Uncharacterized protein, isoform A (Dmel\CG13048) in Drosophila melanogaster [Q9VV17]

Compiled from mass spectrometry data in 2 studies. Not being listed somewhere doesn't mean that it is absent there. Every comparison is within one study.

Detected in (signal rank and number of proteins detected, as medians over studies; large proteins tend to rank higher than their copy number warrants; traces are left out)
flight muscle [rank 1400 of 2200 (1 study)]

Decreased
indirect flight muscles of adult Drosophila melanogaster; salm knockdown vs wild type: 2.7× (n=2)

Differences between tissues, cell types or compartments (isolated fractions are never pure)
Drosophila melanogaster; jump muscle vs flight muscle: 3.4× lower (n=2)